**Padi4, Protein-arginine deiminase type-4, Rattus norvegicus [O88807]**

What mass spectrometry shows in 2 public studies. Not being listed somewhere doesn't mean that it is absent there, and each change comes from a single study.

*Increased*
* lung tissue of rats | 3 h after oleic acid vs before treatment | 4x (n=3)
* lung tissue of rats | 6 h after oleic acid vs before treatment | 5.3x (n=3)
* lung tissue of rats | 24 h after oleic acid vs before treatment | 1.8x (n=3)

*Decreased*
* colonic epithelial cells isolated from male Wistar Munich rats | bile acid diet (1% w/w, 10 days) vs control diet | 1.5x (n=5)